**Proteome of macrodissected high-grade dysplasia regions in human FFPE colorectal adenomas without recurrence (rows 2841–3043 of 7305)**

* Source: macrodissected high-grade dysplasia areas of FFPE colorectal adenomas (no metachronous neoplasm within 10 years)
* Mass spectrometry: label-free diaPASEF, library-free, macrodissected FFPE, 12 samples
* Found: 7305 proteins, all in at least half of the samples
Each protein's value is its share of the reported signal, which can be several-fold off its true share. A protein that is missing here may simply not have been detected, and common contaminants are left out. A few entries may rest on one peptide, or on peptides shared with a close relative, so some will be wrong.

| Rank | Gene name | Name | Abundance (ppm) | Found in |
| --- | --- | --- | --- | --- |
| 2841 | PDIA5 | Protein disulfide-isomerase A5 | 57 | 12/12 |
| 2842 | PDP1 | [Pyruvate dehydrogenase [acetyl-transferring]]-phosphatase 1, mitochondrial | 57 | 12/12 |
| 2843 | QPCTL | Glutaminyl-peptide cyclotransferase-like protein | 57 | 12/12 |
| 2844 | LCMT1 | Leucine carboxyl methyltransferase 1 | 57 | 12/12 |
| 2845 | POLR1A | DNA-directed RNA polymerase I subunit RPA1 | 57 | 12/12 |
| 2846 | ALG2 | Alpha-1,3/1,6-mannosyltransferase ALG2 | 57 | 12/12 |
| 2847 | STRN | Striatin | 57 | 12/12 |
| 2848 | CFB | Complement factor B | 57 | 12/12 |
| 2849 | OTUD6B | Deubiquitinase OTUD6B | 57 | 12/12 |
| 2850 | APP | Amyloid-beta precursor protein | 57 | 12/12 |
| 2851 | KDM3B | Lysine-specific demethylase 3B | 57 | 12/12 |
| 2852 | RPL23 | Large ribosomal subunit protein uL14 | 57 | 12/12 |
| 2853 | GTF2B | Transcription initiation factor IIB | 57 | 12/12 |
| 2854 | NDUFAF2 | NADH dehydrogenase [ubiquinone] 1 alpha subcomplex assembly factor 2 | 57 | 12/12 |
| 2855 | DDX28 | Probable ATP-dependent RNA helicase DDX28 | 57 | 12/12 |
| 2856 | KGD4 | Alpha-ketoglutarate dehydrogenase component 4 | 57 | 12/12 |
| 2857 | CNOT9 | CCR4-NOT transcription complex subunit 9 | 57 | 12/12 |
| 2858 | SHPK | Sedoheptulokinase | 57 | 12/12 |
| 2859 | BNIP1 | Vesicle transport protein SEC20 | 57 | 12/12 |
| 2860 | FUCA1 | Tissue alpha-L-fucosidase | 57 | 12/12 |
| 2861 | WASL | Actin nucleation-promoting factor WASL | 57 | 12/12 |
| 2862 | DCAF8 | DDB1- and CUL4-associated factor 8 | 57 | 12/12 |
| 2863 | PRPF40A | Pre-mRNA-processing factor 40 homolog A | 57 | 12/12 |
| 2864 | ANKHD1 | Ankyrin repeat and KH domain-containing protein 1 | 57 | 12/12 |
| 2865 | IGLV3-21 | Immunoglobulin lambda variable 3-21 | 57 | 12/12 |
| 2866 | TUBB3 | Tubulin beta-3 chain | 57 | 12/12 |
| 2867 | MICU1 | Calcium uptake protein 1, mitochondrial | 57 | 12/12 |
| 2868 | BRI3BP | BRI3-binding protein | 57 | 12/12 |
| 2869 | CDK9 | Cyclin-dependent kinase 9 | 57 | 12/12 |
| 2870 | PPFIBP2 | Liprin-beta-2 | 57 | 12/12 |
| 2871 | CSPG4 | Chondroitin sulfate proteoglycan 4 | 57 | 12/12 |
| 2872 | SMC4 | Structural maintenance of chromosomes protein 4 | 56 | 12/12 |
| 2873 | SNX18 | Sorting nexin-18 | 56 | 12/12 |
| 2874 | HOOK1 | Protein Hook homolog 1 | 56 | 12/12 |
| 2875 | MPHOSPH10 | U3 small nucleolar ribonucleoprotein protein MPP10 | 56 | 12/12 |
| 2876 | ACSS2 | Acetyl-coenzyme A synthetase, cytoplasmic | 56 | 12/12 |
| 2877 | TMEM238 | Transmembrane protein 238 | 56 | 12/12 |
| 2878 | CLU | Clusterin | 56 | 12/12 |
| 2879 | MSH6 | DNA mismatch repair protein Msh6 | 56 | 12/12 |
| 2880 | VPS45 | Vacuolar protein sorting-associated protein 45 | 56 | 12/12 |
| 2881 | STAT5A | Signal transducer and activator of transcription 5A | 56 | 12/12 |
| 2882 | TIMM22 | Mitochondrial import inner membrane translocase subunit Tim22 | 56 | 12/12 |
| 2883 | DCTD | Deoxycytidylate deaminase | 56 | 12/12 |
| 2884 | CHMP1B | Charged multivesicular body protein 1b | 56 | 12/12 |
| 2885 | UBA7 | Ubiquitin-like modifier-activating enzyme 7 | 56 | 12/12 |
| 2886 | SLC4A11 | Solute carrier family 4 member 11 | 56 | 12/12 |
| 2887 | C8G | Complement component C8 gamma chain | 56 | 12/12 |
| 2888 | CNOT2 | CCR4-NOT transcription complex subunit 2 | 56 | 12/12 |
| 2889 | SREK1 | Splicing regulatory glutamine/lysine-rich protein 1 | 56 | 12/12 |
| 2890 | SORL1 | Sortilin-related receptor | 56 | 12/12 |
| 2891 | LARP4B | La-related protein 4B | 56 | 12/12 |
| 2892 | RETREG3 | Reticulophagy regulator 3 | 56 | 12/12 |
| 2893 | HMOX1 | Heme oxygenase 1 | 56 | 12/12 |
| 2894 | FMR1 | Fragile X messenger ribonucleoprotein 1 | 56 | 12/12 |
| 2895 | KIF2A | Kinesin-like protein KIF2A | 56 | 12/12 |
| 2896 | ITPK1 | Inositol-tetrakisphosphate 1-kinase | 56 | 12/12 |
| 2897 | PUM1 | Pumilio homolog 1 | 56 | 12/12 |
| 2898 | PCDH1 | Protocadherin-1 | 56 | 12/12 |
| 2899 | ZC3H11A | Zinc finger CCCH domain-containing protein 11A | 56 | 12/12 |
| 2900 | NTMT1 | N-terminal Xaa-Pro-Lys N-methyltransferase 1 | 56 | 12/12 |
| 2901 | RUFY1 | RUN and FYVE domain-containing protein 1 | 56 | 12/12 |
| 2902 | FKBP11 | Peptidyl-prolyl cis-trans isomerase FKBP11 | 56 | 12/12 |
| 2903 | UBE4A | Ubiquitin conjugation factor E4 A | 56 | 12/12 |
| 2904 | DOCK6 | Dedicator of cytokinesis protein 6 | 56 | 12/12 |
| 2905 | SKIC2 | Superkiller complex protein 2 | 56 | 12/12 |
| 2906 | PIGS | GPI-anchor transamidase component PIGS | 56 | 12/12 |
| 2907 | USH1C | Harmonin | 56 | 12/12 |
| 2908 | RAB33B | Ras-related protein Rab-33B | 56 | 12/12 |
| 2909 | PRPF4 | U4/U6 small nuclear ribonucleoprotein Prp4 | 56 | 12/12 |
| 2910 | OPTN | Optineurin | 56 | 12/12 |
| 2911 | KBTBD11 | Kelch repeat and BTB domain-containing protein 11 | 56 | 12/12 |
| 2912 | EXOC3 | Exocyst complex component 3 | 56 | 12/12 |
| 2913 | YME1L1 | ATP-dependent zinc metalloprotease YME1L1 | 56 | 12/12 |
| 2914 | AIMP2 | Aminoacyl tRNA synthase complex-interacting multifunctional protein 2 | 56 | 12/12 |
| 2915 | METTL13 | eEF1A lysine and N-terminal methyltransferase | 55 | 12/12 |
| 2916 | PPP1R18 | Phostensin | 55 | 12/12 |
| 2917 | ALCAM | CD166 antigen | 55 | 12/12 |
| 2918 | UBAC2 | Ubiquitin-associated domain-containing protein 2 | 55 | 12/12 |
| 2919 | OXCT1 | Succinyl-CoA:3-ketoacid coenzyme A transferase 1, mitochondrial | 55 | 12/12 |
| 2920 | EIF2B2 | Translation initiation factor eIF2B subunit beta | 55 | 12/12 |
| 2921 | GTF2F1 | General transcription factor IIF subunit 1 | 55 | 12/12 |
| 2922 | PHF6 | PHD finger protein 6 | 55 | 12/12 |
| 2923 | DCAF7 | DDB1- and CUL4-associated factor 7 | 55 | 12/12 |
| 2924 | PAK4 | Serine/threonine-protein kinase PAK 4 | 55 | 12/12 |
| 2925 | CHAF1B | Chromatin assembly factor 1 subunit B | 55 | 12/12 |
| 2926 | PEX11B | Peroxisomal membrane protein 11B | 55 | 12/12 |
| 2927 | PLRG1 | Pleiotropic regulator 1 | 55 | 12/12 |
| 2928 | NUP188 | Nucleoporin NUP188 | 55 | 12/12 |
| 2929 | PNKP | Bifunctional polynucleotide phosphatase/kinase | 55 | 12/12 |
| 2930 | NUP43 | Nucleoporin Nup43 | 55 | 12/12 |
| 2931 | WASHC5 | WASH complex subunit 5 | 55 | 12/12 |
| 2932 | PAPSS1 | Bifunctional 3'-phosphoadenosine 5'-phosphosulfate synthase 1 | 55 | 12/12 |
| 2933 | ALG13 | UDP-N-acetylglucosamine transferase subunit ALG13 | 55 | 12/12 |
| 2934 | AKAP8 | A-kinase anchor protein 8 | 55 | 12/12 |
| 2935 | CDK8/CDK19 | Cyclin-dependent kinase 8 | 55 | 12/12 |
| 2936 | CBX1 | Chromobox protein homolog 1 | 55 | 12/12 |
| 2937 | EHMT2 | Histone-lysine N-methyltransferase EHMT2 | 55 | 12/12 |
| 2938 | PUDP | Pseudouridine-5'-phosphatase | 55 | 12/12 |
| 2939 | AKAP13 | A-kinase anchor protein 13 | 55 | 12/12 |
| 2940 | CIAO2A | Cytosolic iron-sulfur assembly component 2A | 55 | 12/12 |
| 2941 | SARG | Specifically androgen-regulated gene protein | 55 | 12/12 |
| 2942 | XRN1 | 5'-3' exoribonuclease 1 | 55 | 12/12 |
| 2943 | GLRX5 | Glutaredoxin-related protein 5, mitochondrial | 55 | 12/12 |
| 2944 | IDUA | Alpha-L-iduronidase | 55 | 12/12 |
| 2945 | GYG1 | Glycogenin-1 | 55 | 12/12 |
| 2946 | GFOD2 | Glucose-fructose oxidoreductase domain-containing protein 2 | 55 | 12/12 |
| 2947 | UBE4B | Ubiquitin conjugation factor E4 B | 55 | 12/12 |
| 2948 | NLN | Neurolysin, mitochondrial | 55 | 12/12 |
| 2949 | LAMB3 | Laminin subunit beta-3 | 55 | 12/12 |
| 2950 | MRPL28 | Large ribosomal subunit protein bL28m | 55 | 12/12 |
| 2951 | RPS29 | Small ribosomal subunit protein uS14 | 55 | 11/12 |
| 2952 | RP2 | Protein XRP2 | 55 | 12/12 |
| 2953 | MAP7D1 | MAP7 domain-containing protein 1 | 55 | 12/12 |
| 2954 | RABAC1 | Prenylated Rab acceptor protein 1 | 55 | 11/12 |
| 2955 | IGLV7-46/IGLV7-43 | Immunoglobulin lambda variable 7-46 | 55 | 12/12 |
| 2956 | CDC42BPB | Serine/threonine-protein kinase MRCK beta | 55 | 12/12 |
| 2957 | PGP | Glycerol-3-phosphate phosphatase | 55 | 12/12 |
| 2958 | CDC42 | Cell division control protein 42 homolog | 55 | 12/12 |
| 2959 | TLN2 | Talin-2 | 55 | 12/12 |
| 2960 | DYNC1LI1 | Cytoplasmic dynein 1 light intermediate chain 1 | 54 | 12/12 |
| 2961 | PDK1 | [Pyruvate dehydrogenase (acetyl-transferring)] kinase isozyme 1, mitochondrial | 54 | 12/12 |
| 2962 | CRK | Adapter molecule crk | 54 | 12/12 |
| 2963 | HSBP1 | Heat shock factor-binding protein 1 | 54 | 12/12 |
| 2964 | VDAC3 | Non-selective voltage-gated ion channel VDAC3 | 54 | 12/12 |
| 2965 | UNG | Uracil-DNA glycosylase | 54 | 12/12 |
| 2966 | UBAP2 | Ubiquitin-associated protein 2 | 54 | 12/12 |
| 2967 | TIMM8A | Mitochondrial import inner membrane translocase subunit Tim8 A | 54 | 12/12 |
| 2968 | HSD17B11 | Estradiol 17-beta-dehydrogenase 11 | 54 | 12/12 |
| 2969 | MRPS21 | Small ribosomal subunit protein bS21m | 54 | 11/12 |
| 2970 | TOP3A | DNA topoisomerase 3-alpha | 54 | 12/12 |
| 2971 | MRPS15 | Small ribosomal subunit protein uS15m | 54 | 12/12 |
| 2972 | TSTD1 | Thiosulfate:glutathione sulfurtransferase | 54 | 12/12 |
| 2973 | PM20D2 | Xaa-Arg dipeptidase | 54 | 12/12 |
| 2974 | SRBD1 | S1 RNA-binding domain-containing protein 1 | 54 | 12/12 |
| 2975 | NDUFV3 | NADH dehydrogenase [ubiquinone] flavoprotein 3, mitochondrial | 54 | 12/12 |
| 2976 | RAB4B | Ras-related protein Rab-4B | 54 | 12/12 |
| 2977 | SKIC3 | Superkiller complex protein 3 | 54 | 12/12 |
| 2978 | MAD2L1 | Mitotic spindle assembly checkpoint protein MAD2A | 54 | 12/12 |
| 2979 | MCEE | Methylmalonyl-CoA epimerase, mitochondrial | 54 | 12/12 |
| 2980 | TRIM56 | E3 ubiquitin-protein ligase TRIM56 | 54 | 12/12 |
| 2981 | NIPSNAP3A | Protein NipSnap homolog 3A | 54 | 12/12 |
| 2982 | CLPTM1 | Putative lipid scramblase CLPTM1 | 54 | 12/12 |
| 2983 | ATP10B | Phospholipid-transporting ATPase VB | 54 | 12/12 |
| 2984 | MT-ATP6 | ATP synthase F(0) complex subunit a | 54 | 11/12 |
| 2985 | SYNJ2BP | Synaptojanin-2-binding protein | 54 | 12/12 |
| 2986 | ANO10 | Anoctamin-10 | 54 | 12/12 |
| 2987 | CHMP6 | Charged multivesicular body protein 6 | 54 | 12/12 |
| 2988 | STAG2 | Cohesin subunit SA-2 | 54 | 12/12 |
| 2989 | AKT1S1 | Proline-rich AKT1 substrate 1 | 54 | 12/12 |
| 2990 | PWP2 | Periodic tryptophan protein 2 homolog | 54 | 12/12 |
| 2991 | CCDC33 | Coiled-coil domain-containing protein 33 | 54 | 7/12 |
| 2992 | HNRNPLL | Heterogeneous nuclear ribonucleoprotein L-like | 54 | 12/12 |
| 2993 | ALDH1A2 | Retinal dehydrogenase 2 | 53 | 12/12 |
| 2994 | UBAC1 | Ubiquitin-associated domain-containing protein 1 | 53 | 12/12 |
| 2995 | WDR12 | Ribosome biogenesis protein WDR12 | 53 | 12/12 |
| 2996 | RRP15 | RRP15-like protein | 53 | 12/12 |
| 2997 | FADD | FAS-associated death domain protein | 53 | 12/12 |
| 2998 | EXOC2 | Exocyst complex component 2 | 53 | 12/12 |
| 2999 | CCDC93 | Coiled-coil domain-containing protein 93 | 53 | 12/12 |
| 3000 | PATL1 | Protein PAT1 homolog 1 | 53 | 12/12 |
| 3001 | PGM5 | Phosphoglucomutase-like protein 5 | 53 | 12/12 |
| 3002 | ADAP1 | Arf-GAP with dual PH domain-containing protein 1 | 53 | 12/12 |
| 3003 | GNG5 | Guanine nucleotide-binding protein G(I)/G(S)/G(O) subunit gamma-5 | 53 | 10/12 |
| 3004 | EDF1 | Endothelial differentiation-related factor 1 | 53 | 12/12 |
| 3005 | ZNF638 | Zinc finger protein 638 | 53 | 12/12 |
| 3006 | DCAKD | Dephospho-CoA kinase domain-containing protein | 53 | 12/12 |
| 3007 | DOHH | Deoxyhypusine hydroxylase | 53 | 12/12 |
| 3008 | NBEAL2 | Neurobeachin-like protein 2 | 53 | 12/12 |
| 3009 | PURA | Transcriptional activator protein Pur-alpha | 53 | 12/12 |
| 3010 | WDR11 | WD repeat-containing protein 11 | 53 | 12/12 |
| 3011 | COX15 | Heme A synthase COX15 | 53 | 12/12 |
| 3012 | ANP32E | Acidic leucine-rich nuclear phosphoprotein 32 family member E | 53 | 12/12 |
| 3013 | SCRN2 | Secernin-2 | 53 | 12/12 |
| 3014 | MUC16 | Mucin-16 | 53 | 12/12 |
| 3015 | PPP1R13L | RelA-associated inhibitor | 53 | 12/12 |
| 3016 | WDR75 | WD repeat-containing protein 75 | 53 | 12/12 |
| 3017 | CUL2 | Cullin-2 | 53 | 12/12 |
| 3018 | SPOUT1 | 28S rRNA (uridine-N(3))-methyltransferase | 53 | 12/12 |
| 3019 | TPMT | Thiopurine S-methyltransferase | 53 | 12/12 |
| 3020 | NBN | Nibrin | 53 | 12/12 |
| 3021 | LIMD1 | LIM domain-containing protein 1 | 53 | 12/12 |
| 3022 | RPL34 | Large ribosomal subunit protein eL34 | 53 | 12/12 |
| 3023 | ANK1 | Ankyrin-1 | 53 | 12/12 |
| 3024 | FUNDC2 | FUN14 domain-containing protein 2 | 53 | 12/12 |
| 3025 | PROS1 | Vitamin K-dependent protein S | 53 | 12/12 |
| 3026 | SAA4 | Serum amyloid A-4 protein | 53 | 11/12 |
| 3027 | COG3 | Conserved oligomeric Golgi complex subunit 3 | 53 | 12/12 |
| 3028 | DNASE2 | Deoxyribonuclease-2-alpha | 53 | 12/12 |
| 3029 | STUB1 | E3 ubiquitin-protein ligase CHIP | 53 | 12/12 |
| 3030 | TFB2M | Dimethyladenosine transferase 2, mitochondrial | 53 | 12/12 |
| 3031 | SNX4 | Sorting nexin-4 | 53 | 12/12 |
| 3032 | MANSC1 | MANSC domain-containing protein 1 | 53 | 12/12 |
| 3033 | SYK | Tyrosine-protein kinase SYK | 53 | 12/12 |
| 3034 | SMARCC1 | SWI/SNF complex subunit SMARCC1 | 53 | 12/12 |
| 3035 | CSNK1D | Casein kinase I isoform delta | 53 | 12/12 |
| 3036 | SMARCA4 | SWI/SNF-related matrix-associated actin-dependent regulator of chromatin subfamily A member 4 | 53 | 12/12 |
| 3037 | SMYD3 | Histone-lysine N-methyltransferase SMYD3 | 53 | 12/12 |
| 3038 | AKAP9 | A-kinase anchor protein 9 | 53 | 12/12 |
| 3039 | THY1 | Thy-1 membrane glycoprotein | 53 | 12/12 |
| 3040 | SLTM | SAFB-like transcription modulator | 53 | 12/12 |
| 3041 | RBSN | Rabenosyn-5 | 53 | 12/12 |
| 3042 | HERC4 | Probable E3 ubiquitin-protein ligase HERC4 | 53 | 12/12 |
| 3043 | SUOX | Sulfite oxidase, mitochondrial | 53 | 11/12 |